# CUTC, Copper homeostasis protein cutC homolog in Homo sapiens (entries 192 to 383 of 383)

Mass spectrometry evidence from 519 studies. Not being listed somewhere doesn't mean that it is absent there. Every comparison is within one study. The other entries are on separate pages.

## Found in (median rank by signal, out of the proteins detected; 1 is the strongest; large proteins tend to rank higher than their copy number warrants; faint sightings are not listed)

  EOL-1 cells: no. 3300 of 5900 (1 study)
  liver endothelial cells: no. 4000 of 8400 (1 study)
  MOLT-4 cells: no. 3400 of 6100 (1 study)
  BT-474 cells: no. 3400 of 6100 (3 studies, 3000 to 4900)
  U-87 MG cells: no. 3800 of 7900 (2 studies, 3300 to 4300)
  NCI-H23 cells: no. 3400 of 6100 (2 studies, 2300 to 4400)
  umbilical vein endothelial cells: no. 3400 of 6200 (2 studies, 3100 to 3800)
  CD34+ bone marrow cells: no. 2800 of 4100 (1 study)
  KM12C cells: no. 3600 of 6800 (1 study)
  interventricular septum: no. 3200 of 5400 (1 study)
  lung tumor: no. 3700 of 6800 (2 studies, 3600 to 3700)
  DLD-1 cells: no. 3900 of 7800 (4 studies, 3100 to 4800)
  medulloblastoma tumor: no. 4100 of 8300 (1 study)
  HaCaT cells: no. 4100 of 8400 (3 studies, 3700 to 4200)
  iPSC-derived cardiomyocyte differentiation culture: no. 3000 of 4400 (1 study)
  A549 cells (Homo sapiens with Influenza B virus): no. 3300 of 5300 (1 study)
  peripheral blood AML blasts: no. 3400 of 5500 (1 study)
  liver: no. 3200 of 5100 (7 studies, 2300 to 3800)
  H441 cells: no. 4000 of 7700 (2 studies, 3400 to 4600)
  THP-1 macrophages: no. 3400 of 5600 (1 study)
  H9 embryonic stem cells: no. 3100 of 4600 (1 study)
  K562 cells: no. 3800 of 7000 (15 studies, middle half 3100 to 4500)
  pancreatic islets: no. 3800 of 6900 (1 study)
  HT-1080 cells: no. 3700 of 6600 (2 studies, 3200 to 4200)
  jejunal enterocytes: no. 3600 of 6200 (1 study)
  pelvis bone marrow: no. 3400 of 5500 (1 study)
  PSN1 cells: no. 4400 of 8900 (1 study)
  NCI-H292 cells: no. 3600 of 6000 (1 study)
  embryonic stem cells: no. 4200 of 8100 (4 studies, 3500 to 4900)
  RC-K8 cells: no. 4100 of 7800 (1 study)
  iPSC-derived retinal pigment epithelium: no. 4000 of 7600 (1 study)
  BT-549 cells: no. 3900 of 7000 (3 studies, 2400 to 3900)
  DKFZ-BT66 cells: no. 3500 of 5700 (1 study)
  SW620 cells: no. 3800 of 6800 (3 studies, 2500 to 4100)
  OCI-AML3 cells: no. 3400 of 5200 (2 studies, 2700 to 4000)
  cortical organoids: no. 3600 of 6100 (1 study)
  A375 cells: no. 3600 of 6000 (7 studies, 3000 to 4700)
  ovarian tumor: no. 4200 of 8100 (2 studies, 3400 to 5000)
  HMC3 cells: no. 4200 of 8200 (1 study)
  iPSC-derived microglia: no. 3900 of 6700 (2 studies, 3400 to 4400)
  NCI-H929 cells: no. 4400 of 8500 (1 study)
  cultured breast cell line: no. 3900 of 6900 (1 study)
  iPSC-derived astrocytes: no. 3900 of 6900 (3 studies, 3500 to 4700)
  PL-21 cells: no. 3600 of 5700 (1 study)
  entorhinal cortex: no. 3300 of 4800 (1 study)
  HaCaT cells (Homo sapiens with Human alphaherpesvirus 1): no. 3600 of 5800 (1 study)
  A549 cells (Homo sapiens with Simian adenovirus Y25 with Severe acute respiratory syndrome coronavirus 2): no. 3800 of 6400 (1 study)
  Burkitt lymphoma tumor: no. 3400 of 4900 (1 study)
  MDA-MB-468 cells: no. 5000 of 11000 (1 study)
  OECM-1 cells: no. 3900 of 6700 (1 study)
  T-REx-293 cells: no. 4100 of 7100 (2 studies, 3300 to 4900)
  medulloblastoma: no. 4300 of 7700 (2 studies, 4000 to 4500)
  liver spheroids: no. 3800 of 5900 (1 study)
  U2OS cells: no. 4300 of 7800 (6 studies, 2800 to 5400)
  LX-2 cells: no. 4200 of 7300 (2 studies)
  right atrium: no. 3600 of 5300 (1 study)
  pericytes: no. 4000 of 6500 (1 study)
  induced pluripotent stem cells: no. 4400 of 7900 (10 studies, middle half 3900 to 4900)
  UM-UC-3 cells: no. 3600 of 5200 (1 study)
  T47D cells: no. 3800 of 5900 (1 study)
  NCI-H660 cells: no. 4800 of 9500 (1 study)
  MFM223 and MDA-MB-231 cells: no. 4200 of 6900 (1 study)
  liver metastasis: no. 4200 of 7000 (1 study)
  blood outgrowth endothelial cells: no. 4600 of 8300 (1 study)
  placenta barrier model: no. 4200 of 7000 (1 study)
  LNCaP cells: no. 4500 of 7700 (2 studies, 3600 to 5300)
  intestinal organoid monolayers (Homo sapiens with microbial community): no. 4100 of 6300 (1 study)
  thoracic aorta: no. 4200 of 6800 (1 study)
  JJN-3 cells: no. 4700 of 8400 (1 study)
  pericytes (Homo sapiens with Severe acute respiratory syndrome coronavirus 2): no. 4200 of 6500 (1 study)
  GSC456 glioblastoma stem cells: no. 4300 of 7000 (1 study)
  iPSC-derived endothelial cells: no. 4200 of 6700 (1 study)
  breast: no. 4400 of 7300 (1 study)
  pericytes (Homo sapiens with Human immunodeficiency virus 1 with Severe acute respiratory syndrome coronavirus 2): no. 4200 of 6500 (1 study)
  COR-L24 cells: no. 4800 of 8500 (1 study)
  lentoid bodies: no. 4900 of 8700 (1 study)
  HT-29 cells: no. 5000 of 9100 (3 studies, 1100 to 5300)
  UT-7 cells: no. 4000 of 5900 (1 study)
  MIA PaCa-2 cells: no. 4600 of 7700 (2 studies, 4000 to 5300)
  KM12 cells: no. 4400 of 6700 (1 study)
  CD8+ CAR-T cells: no. 4300 of 6400 (1 study)
  NALM-6 cells: no. 4800 of 8100 (1 study)
  fibroblasts (Homo sapiens with Human betaherpesvirus 5): no. 4500 of 6900 (1 study)
  1321N1 cells: no. 5700 of 11000 (1 study)
  TEX cells: no. 4500 of 6800 (1 study)
  LS1034 cells: no. 4900 of 7900 (1 study)
  OV81.2 cells: no. 4700 of 7200 (1 study)
  LM2 cells: no. 4700 of 7100 (1 study)
  glioblastoma: no. 5100 of 8300 (2 studies, 4000 to 6300)
  neural stem cells: no. 5200 of 8400 (2 studies, 3800 to 6600)
  SK-MEL-28 cells: no. 5900 of 11000 (1 study)
  organotypic epidermis: no. 4700 of 6700 (1 study)
  T-ALL cells: no. 5000 of 7500 (1 study)
  OCI-Ly1 cells: no. 5100 of 7900 (1 study)
  DAOY cells: no. 4800 of 7000 (1 study)
  A-498 cells: no. 5000 of 7400 (1 study)
  synovial membrane: no. 4900 of 7000 (1 study)
  cultured cancer cells: no. 5300 of 8300 (1 study)
  ARPE-19 cells: no. 5300 of 8300 (1 study)
  microglia: no. 5000 of 7200 (1 study)
  D283 Med cells: no. 5700 of 9600 (1 study)
  GAMG cells: no. 5100 of 7400 (1 study)
  KBM-7 cells: no. 5200 of 7500 (1 study)
  SW1463 cells: no. 5600 of 8600 (1 study)
  iPSC-derived macrophages: no. 5800 of 9100 (1 study)
  head and neck squamous cell carcinoma tumor: no. 6100 of 9200 (1 study)
  prefrontal cortex: no. 5900 of 8500 (1 study)
  embryoid bodies: no. 6600 of 9500 (1 study)

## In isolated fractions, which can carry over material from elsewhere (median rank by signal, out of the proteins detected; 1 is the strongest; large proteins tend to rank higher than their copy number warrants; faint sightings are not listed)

  hippocampus, lysis buffer extract: no. 190 of 4300 (1 study)
  HL-60 cells, nucleus: no. 340 of 1900 (1 study)
  retina, RIPA buffer extract: no. 1100 of 4600 (1 study)
  SW480 cells, culture medium: no. 1400 of 5100 (1 study)
  LS1034 cells, culture medium: no. 1500 of 5700 (1 study)

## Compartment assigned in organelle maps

  nucleus: U2OS cells, NCI-H1568 cells, NCI-H1975 cells, NCI-H2009 cells, Flp-In 293 cells, HEK293 cells
  cytosol, including cytoskeleton: HCC827 cells, NCI-H322 cells, U251 cells

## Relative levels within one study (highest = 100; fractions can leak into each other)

  autonomic ganglia cancer cell lines 100, haematopoietic and lymphoid cancer cell lines 98, biliary tract cancer cell lines 73, kidney cancer cell lines 71, down to thyroid cancer cells 36
  BT-549 cells 100, SK-BR-3 cells 52, HCC1954 cells 48, HCC1569 cells 45, down to HCC1937 cells 33
  embryonic stem cells 100, embryoid bodies 86, foreskin fibroblasts 41
  Kasumi-1 cells 100, PLB-985 cells 85, HL-60 cells 69, NB4 cells 57, down to SET-2 cells 14
  COG-LL-355h cells 100, P30-OHKUBO cells 96, PEER cells 95, HPB-ALL cells 89, down to CCRF-SB cells 46
  HEK293T cells 100, Jurkat cells 76, SK-N-AS cells 53, CAL-33 cells 21
  adipocytes 100, stromal vascular fraction 82, white adipose tissue 45
  PLC/PRF/5 cells 100, HLF cells 56, HuH-1 cells 44, HLE cells 40, down to SNU-182 cells 7
  NCI-H1975 cells 100, NCI-H2030 cells 53, SK-MEL-147 cells 49, BLM cells 45, down to MCF7 cells 18
  PLC/PRF/5 cells 100, HLF cells 56, HuH-1 cells 45, HLE cells 40, down to SNU-182 cells 7
  fractions of neural stem cells: nucleus 100, whole 32, cytosol 28

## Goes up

  human A375 melanoma cells; riboflavin-deficient vs 1 µM riboflavin medium, 144 h: 1.5-fold (n=5)
  angular gyrus of human brain, sarkosyl-insoluble fraction; Alzheimer's disease vs age-matched controls: 1.8-fold (n=44)
  human C3A hepatocellular carcinoma cells; 3D culture vs 2D culture: 1.6-fold (n=3)
  primary human intrahepatic cholangiocytes grown in culture; 0.3 µM Compound X (18 h) vs DMSO vehicle: 2.7-fold (n=3)
  adipocytes differentiated in culture from stromal vascular fraction cells of human subcutaneous adipose tissue; rosiglitazone vs solvent control: 3.1-fold (n=7)
  human HCT116 colorectal carcinoma cells; auranofin vs untreated control: 1.7-fold (n=3)
  human HEK293 cells; MRPS27 knockout vs wild type: 2.1-fold (n=4)
  human HEK293 wild-type cells; hypoxia (1% O2, 1 week) vs normoxia (21% O2): 1.7-fold (n=3)
  human HEK293T cells; MG132 vs DMSO in cysteine-free medium: 1.7-fold (n=4)
  human induced pluripotent stem cells 201B7 vs human dermal fibroblasts HDF1388 in culture; iPSC 201B7 vs parental dermal fibroblasts: 2.2-fold (n=3)
  immortalized human KM155C25 skeletal muscle satellite cells; differentiation day 4 (96 h) vs proliferating myoblasts (day -1): 1.4-fold (n=3)
  human LM3 hepatocellular carcinoma cells; MALAT1 knockdown vs negative control: 2-fold (n=3)
  human MCF7 breast cancer cells; STARD7 shRNA knockdown vs control shRNA: quantified only in STARD7 knockdown (n=3)
  hSYN1::dTomato-positive cells FACS-sorted from telencephalic organoids grown from human H9 dual reporter stem cells; day 120 vs day 40 in hSYN1::dTomato+ neurons: 1.5-fold (n=3)
  post-mortem middle temporal lobe grey matter from human donors; early-onset Alzheimer's disease vs age-matched cognitively unimpaired younger controls: 2-fold (n=11)

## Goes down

  human 22Rv1 prostate cancer cells vs human RWPE-1 benign prostate epithelial cells; 22Rv1 prostate cancer cells vs benign RWPE-1 cells, both in MEM: 3-fold (n=3)
  primary B cells isolated from human peripheral blood and cultured; EBV infection (2 days) vs uninfected: 1.5-fold (n=3)
  primary B cells isolated from human peripheral blood and cultured; EBV infection (4 days) vs uninfected: 2.6-fold (n=3)
  primary B cells isolated from human peripheral blood and cultured; EBV infection (7 days) vs uninfected: 3.2-fold (n=3)
  primary B cells isolated from human peripheral blood and cultured; EBV infection (14 days) vs uninfected: 3.4-fold (n=3)
  primary B cells isolated from human peripheral blood and cultured; EBV infection (28 days) vs uninfected: 3.4-fold (n=3)
  primary chronic lymphocytic leukemia B cells from peripheral blood of patients, cultured ex vivo; 48 h after BCR stimulation vs before stimulation: 2-fold (n=6)
  primary chronic lymphocytic leukemia B cells from peripheral blood of patients, cultured ex vivo; 96 h after BCR stimulation vs before stimulation: 2.9-fold (n=6)
  10-week cortical organoids differentiated from human induced pluripotent stem cells vs human induced pluripotent stem cells (UCLiOO017-A-1 line); cortical organoids (BrainPhys medium) vs undifferentiated iPSCs: 1.9-fold (n=3)
  3D spheroids of primary human hepatocytes; serum-free substitute vs fetal bovine serum at seeding, 2 weeks culture: 1.9-fold (n=4)
  H9 human embryonic stem cells differentiating into induced neurons by NGN2 induction; day 1 vs day 0 of neuronal differentiation: 1.3-fold (n=2)
  H9 human embryonic stem cells differentiating into induced neurons by NGN2 induction; day 2 vs day 0 of neuronal differentiation: 1.9-fold (n=2)
  H9 human embryonic stem cells differentiating into induced neurons by NGN2 induction; day 4 vs day 0 of neuronal differentiation: 2.1-fold (n=2)
  H9 human embryonic stem cells differentiating into induced neurons by NGN2 induction; day 6 vs day 0 of neuronal differentiation: 2.6-fold (n=2); this study has 3 more such comparisons
  human iPSC-derived cells carrying doxycycline-inducible NGN2, cultured feeder-free; day 14 of neuronal induction vs undifferentiated iPSCs: 2.8-fold (n=3)
  human KOLF2.1J iPSCs differentiated into neurons in culture; day 7 of neuronal differentiation vs undifferentiated iPSCs: 1.9-fold (n=5)
  human KOLF2.1J iPSCs differentiated into neurons in culture; day 10 of neuronal differentiation vs undifferentiated iPSCs: 1.7-fold (n=5)
  human KOLF2.1J iPSCs differentiated into neurons in culture; day 14 of neuronal differentiation vs undifferentiated iPSCs: 1.7-fold (n=5)
  human KOLF2.1J iPSCs differentiated into neurons in culture; day 21 of neuronal differentiation vs undifferentiated iPSCs: 2.4-fold (n=5)
  human KOLF2.1J iPSCs differentiated into neurons in culture; day 28 of neuronal differentiation vs undifferentiated iPSCs: 2.3-fold (n=5)
  human NGN3-inducible iPSC-derived neurons (NGN3m line) differentiated in culture; day 5 vs day 0 of doxycycline-induced NGN3 differentiation: quantified only in Day 0 (n=3)
  human Ff-I01 iPSCs differentiated into hepatocyte-like cells in 2D culture; day 11 of differentiation vs day 0 iPSCs: 1.5-fold (n=3)
  human Ff-I01 iPSCs differentiated into hepatocyte-like cells in 2D culture; day 13 of differentiation vs day 0 iPSCs: 2.3-fold (n=3)
  human Ff-I01 iPSCs differentiated into hepatocyte-like cells in 2D culture; day 17 of differentiation vs day 0 iPSCs: 4.7-fold (n=2)
  human Ff-I01 iPSCs differentiated into hepatocyte-like cells in 2D culture; day 21 of differentiation vs day 0 iPSCs: 2.7-fold (n=3)
  human KGN granulosa tumor cells; PUM2 siRNA vs non-targeting siRNA: 1.5-fold (n=3)
  human LNCaP prostate cancer cells vs human RWPE-1 benign prostate epithelial cells; LNCaP prostate cancer cells vs benign RWPE-1 cells, both in MEM: 5.5-fold (n=3)
  laser-microdissected cells from FFPE lymph node tissue of a patient with composite lymphoma; classical Hodgkin lymphoma cells vs small lymphocytic lymphoma cells: 3.4-fold (n=4, technical repeats)
  human MCF-7 breast cancer cells FACS-sorted from 3D spheroids; co-culture with neural progenitor cells vs spheroids alone: 1.5-fold (n=4)
  human MCF7 breast cancer cells; long-term estrogen-deprived (LTED) vs parental, both serum-starved and unstimulated: 1.8-fold (n=3)
  human MCF7 breast cancer cells; long-term estrogen-deprived (LTED) cells in their own estrogen-free medium vs parental cells in normal medium: 2-fold (n=3)
  human MCF7 breast cancer cells; long-term estrogen deprivation vs parental regular medium: 2-fold (n=3)
  human PC3 prostate cancer cells vs human RWPE-1 benign prostate epithelial cells; PC3 prostate cancer cells vs benign RWPE-1 cells, both in MEM: 6.9-fold (n=3)
  human ReNcell neural stem cells differentiated into neurons; day 3 vs day 0 of neuronal induction, 2D culture: 1.6-fold (n=2)
  human ReNcell neural stem cells differentiated into neurons; day 8 vs day 0 of neuronal induction, 2D culture: 1.8-fold (n=2)
  human SH-SY5Y neuroblastoma cells; differentiated vs undifferentiated, wild type: quantified only in Undiff WT (n=3)
  full-thickness skin biopsies from leg wounds of healthy older adults; 7 days after wounding vs 1 day after wounding: 1.4-fold (n=14)
  human pluripotent stem cells differentiating into cerebral organoids; 8 days vs 0 min of differentiation: 1.4-fold (n=4)
  human THP-1 cells; Semliki Forest virus infection vs mock: 2.3-fold (n=4)
  human U251 glioblastoma cells under continuous temozolomide treatment; temozolomide for 6 days vs untreated: 3.4-fold (n=5)

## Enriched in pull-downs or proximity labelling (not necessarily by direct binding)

  streptavidin pull-downs of biotinylated proteins from human HEK293 cells expressing BioID2 fusions; nsp1-BioID2 pull-down vs BioID2-HA control pull-down: quantified only in nsp1-BioID2 (n=2)
  GlcNAz click-chemistry pull-downs from human HEK293T cells; GlcNAz labeling vs no GlcNAz: 5.7-fold (n=3)
  primary high-grade serous ovarian cancer cells derived from patient ascites and cultured ex vivo; 3D spheres enriched for cancer stem cells vs adherent 2D culture: 2-fold (n=10)

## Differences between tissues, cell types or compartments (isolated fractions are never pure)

  Homo sapiens; foreskin fibroblasts vs H9 embryonic stem cells: 2.5-fold lower (n=3)
  Homo sapiens; HCT116 vs HCT15 cells, both with BSA vehicle: 2.7-fold higher (n=6)
  Homo sapiens HEK293F cells; nuclear fraction vs cytoplasmic fraction: 2.1-fold higher (n=4)
  Homo sapiens; HepG2 cells vs PH5CH hepatocytes: 2.1-fold higher (n=3)
  Homo sapiens; HLE cells vs PH5CH hepatocytes: 3-fold higher (n=3)
  human neural stem cells; nucleus vs whole cell input: 3-fold higher (n=4)
  human neural stem cells; nucleus vs cytosol: 3.5-fold higher (n=4)
  Homo sapiens; whole adipose tissue vs stromal vascular fraction: 1.7-fold lower (n=7)